## Protein DEK (Dek) in Rattus norvegicus

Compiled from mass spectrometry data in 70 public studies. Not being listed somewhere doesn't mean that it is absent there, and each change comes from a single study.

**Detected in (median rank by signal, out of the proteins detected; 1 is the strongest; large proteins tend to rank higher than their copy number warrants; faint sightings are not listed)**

• R28 cells | #290 of 4200 (1 study)
• heart primordium | #650 of 7200 (1 study)
• INS-1E cells | #610 of 6300 (2 studies, 510 to 700)
• spleen | #430 of 2600 (1 study)
• INS-1 cells | #680 of 5000 (1 study)
• astrocytes | #600 of 3700 (1 study)
• INS-1 832/13 cells | #600 of 3200 (1 study)
• primitive heart tube | #960 of 7100 (1 study)
• cultured neuronal cells | #960 of 6300 (1 study)
• thymus | #760 of 3800 (1 study)
• Sertoli cells | #820 of 4400 (1 study)
• RCS cells | #830 of 3400 (1 study)
• spermatids | #940 of 4200 (1 study)
• lung | #1100 of 5100 (3 studies, 1000 to 1300)
• PC12 cells | #960 of 3600 (3 studies, 470 to 1700)
• glomerulus | #1300 of 6200 (1 study)
• C6 cells | #660 of 1300 (1 study)
• cerebellum molecular layer | #1300 of 5100 (1 study)
• NR8383 cells | #1500 of 6000 (1 study)
• neurointermediate lobe of pituitary | #1600 of 7400 (2 studies, 1400 to 1900)
• spermatocytes | #1400 of 4300 (1 study)
• lateral septum | #1300 of 3800 (1 study)
• skeletal muscle | #1300 of 3400 (1 study)
• heart ventricle | #1000 of 2100 (1 study)
• kidney tubules | #1800 of 5900 (1 study)
• cardiomyocytes | #1400 of 3500 (4 studies, 600 to 2100)
• submandibular gland | #1600 of 4700 (1 study)
• kidney | #1500 of 4000 (6 studies, 1200 to 2300)
• spinal cord | #2000 of 5500 (4 studies, 1200 to 2300)
• liver | #1600 of 3500 (8 studies, middle half 1500 to 1800)
• atrial cardiomyocytes | #1900 of 4400 (1 study)
• cortical neurons | #2000 of 4700 (1 study)
• nucleus accumbens | #2200 of 5900 (2 studies, 1900 to 2600)
• cerebellar white matter | #2000 of 4900 (1 study)
• heart | #2100 of 4200 (9 studies, middle half 1300 to 2200)
• heart left ventricle | #1900 of 3400 (3 studies, 1800 to 2300)
• brain | #2500 of 6100 (2 studies, 1900 to 3200)
• oligodendrocyte precursor cells | #1900 of 3400 (1 study)
• testis | #1900 of 3000 (4 studies, 1700 to 2400)
• medial prefrontal cortex | #2300 of 4500 (1 study)
• trigeminal ganglion | #2400 of 4800 (1 study)
• hippocampus | #3000 of 6800 (4 studies, 2400 to 3400)
• left ventricle | #2700 of 5400 (1 study)
• bone marrow mesenchymal stromal cells | #3300 of 7300 (1 study)
• right atrium | #3100 of 5700 (1 study)
• right ventricle | #3000 of 5300 (1 study)
• medial amygdala | #2900 of 4500 (1 study)
• left atrium | #3400 of 5600 (1 study)
• frontal cortex | #3600 of 5800 (2 studies, 2500 to 4700)

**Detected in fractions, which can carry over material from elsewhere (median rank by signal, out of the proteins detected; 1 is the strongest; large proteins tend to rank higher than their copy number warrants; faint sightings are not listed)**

• INS-1E cells, membranes | #260 of 9300 (1 study)
• INS-1E cells, nucleus | #1200 of 9300 (1 study)

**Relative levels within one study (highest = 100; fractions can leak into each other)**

• spleen 100, lung 28, kidney 18, heart 14, down to brain 7
• skeletal muscle 100, lung 99, kidney 78, testis 43
• fractions of INS-1E cells: membranes 100, whole 33, nucleus 27, cytoplasm 5

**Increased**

• 7-day myotubes vs undifferentiated myoblasts [membrane-enriched fraction of rat L6 myoblast cell line differentiated into myotubes]: 1.3× (n=3)

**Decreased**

• bronchopulmonary dysplasia model with vehicle vs sham [lungs of neonatal rats]: quantified only in Sham (n=6)

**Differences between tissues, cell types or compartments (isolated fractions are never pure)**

• cytoplasm vs total lysate [Rattus norvegicus INS-1E cells]: 9.2× lower (n=3)
• membrane fraction vs total lysate [Rattus norvegicus INS-1E cells]: 2.5× higher (n=3)
• left atrium vs left ventricle [heart tissue of rats]: 1.7× lower (n=3)
• testis vs kidney [Rattus norvegicus]: 1.7× lower (n=4)